## TCDM_06838 (Uncharacterized protein) in Trypanosoma cruzi [V5BB58]

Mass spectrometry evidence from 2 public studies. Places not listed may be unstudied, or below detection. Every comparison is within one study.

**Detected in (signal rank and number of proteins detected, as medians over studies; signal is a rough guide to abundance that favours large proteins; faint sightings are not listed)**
  cultured cells (Trypanosoma cruzi with Rattus norvegicus)	no. 200 of 3100 (1 study)
  cultured cells	no. 1000 of 3400 (2 studies, 1000 to 1100)

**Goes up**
  Trypanosoma cruzi Sylvio X10 metacyclic trypomastigotes purified from culture vs Trypanosoma cruzi Sylvio X10 epimastigotes from axenic culture | metacyclic trypomastigotes vs epimastigotes | 2.2-fold (n=4)
  Trypanosoma cruzi Sylvio X10 amastigotes purified from infected H9-C2 cardiomyocyte cultures vs Trypanosoma cruzi Sylvio X10 epimastigotes from axenic culture | amastigotes vs epimastigotes | 4.9-fold (n=4)